**Trypanosoma cruzi Tc00.1047053508461.370 Uncharacterized protein [Q4E4S2]**

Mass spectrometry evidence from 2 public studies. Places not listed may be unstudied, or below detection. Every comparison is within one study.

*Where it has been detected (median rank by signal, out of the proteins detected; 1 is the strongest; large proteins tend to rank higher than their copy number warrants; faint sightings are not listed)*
• amastigotes — no. 1400 of 4700 (1 study)
• cultured cells — no. 940 of 1900 (1 study)
• cultured cells — no. 1200 of 1900 (1 study)
• epimastigotes — no. 2500 of 7500 (1 study)
• trypomastigotes — no. 2000 of 3400 (1 study)